ZEAMMB73_Zm00001d039865 (Triose phosphate isomerase4) in Zea mays [B4FNW1]

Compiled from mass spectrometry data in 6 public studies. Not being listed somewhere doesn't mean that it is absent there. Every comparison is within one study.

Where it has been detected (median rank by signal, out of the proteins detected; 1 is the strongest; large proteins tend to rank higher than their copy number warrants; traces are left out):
root: rank 31 of 3700 (2 studies, 26 to 36)
callus: rank 51 of 1400 (1 study)
root (Zea mays with Herbaspirillum seropedicae): rank 45 of 1000 (1 study)
embryo: rank 100 of 1700 (1 study)

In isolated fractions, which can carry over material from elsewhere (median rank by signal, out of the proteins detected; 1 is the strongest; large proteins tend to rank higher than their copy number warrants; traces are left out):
leaf, depleted of abundant proteins: rank 110 of 2100 (1 study)

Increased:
callus induced in culture from immature zygotic embryos of maize Tuxpeño VS-535 vs immature zygotic embryos of maize Tuxpeño VS-535 | callus induced from immature embryo (one month) vs immature embryo | 1.5× (n=3)
RuBisCO-depleted leaf extracts of maize inbred B73 | drought (10 days) vs well-watered, in inbred B73 | 1.6× (n=3)

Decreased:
leaves of drought-tolerant popcorn inbred line L71 (Zea mays var. everta) | water stress vs well-watered | quantified only in tolerant irrigated (n=3)